## hdrA, H(2)/formate:CoB-CoM heterodisulfide,ferredoxin reductase subunit A, Methanococcus maripaludis

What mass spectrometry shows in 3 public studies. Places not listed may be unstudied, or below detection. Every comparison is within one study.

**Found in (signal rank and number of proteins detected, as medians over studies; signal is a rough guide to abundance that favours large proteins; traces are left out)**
cultured cells — no. 14 of 730 (3 studies, 14 to 110)
cultured cells (Methanococcus maripaludis with Desulfovibrio vulgaris) — no. 140 of 3000 (1 study)

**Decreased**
HR2 coculture sample 300 vs ancestral coculture, in syntrophic coculture of Methanococcus maripaludis and Desulfovibrio vulgaris: 1.9× (n=5)
HR2 coculture sample 1000 vs ancestral coculture, in syntrophic coculture of Methanococcus maripaludis and Desulfovibrio vulgaris: 1.6× (n=5)